Title: rppH – RNA pyrophosphohydrolase, Bordetella pertussis

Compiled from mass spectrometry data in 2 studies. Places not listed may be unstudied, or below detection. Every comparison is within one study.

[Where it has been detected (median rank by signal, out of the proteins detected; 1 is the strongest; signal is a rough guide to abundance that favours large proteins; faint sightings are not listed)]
  cultured cells; #1200 of 2300 (1 study)

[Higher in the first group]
  Bordetella pertussis Tohama I cells grown in Stainer-Scholte medium; 50 mM MgSO4 modulating conditions vs non-modulating conditions, in wild type: 1.8× (n=5)

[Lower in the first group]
  Bordetella pertussis Tohama I cultured in Steiner-Scholte medium; hfq deletion vs wild type, both in iron-replete medium: quantified only in WT iron-replete (n=4)
  Bordetella pertussis Tohama I cultured in Steiner-Scholte medium; iron-depleted vs iron-replete medium, wild type: quantified only in WT iron-replete (n=4)